Trypanosoma brucei Co-chaperone protein P23 (Tb927.9.10230)

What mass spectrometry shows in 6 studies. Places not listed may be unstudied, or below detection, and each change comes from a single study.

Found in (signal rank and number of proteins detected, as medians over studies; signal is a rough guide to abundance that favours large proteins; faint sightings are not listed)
- cultured cells	#120 of 3700 (4 studies, 99 to 220)
- bloodstream form	#210 of 3900 (1 study)

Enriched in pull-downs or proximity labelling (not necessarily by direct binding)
- anti-GFP pull-downs from cryomilled Trypanosoma brucei cells | TbVPS23 pull-down vs untagged control pull-down | quantified only in TbVPS23 bait (n=2)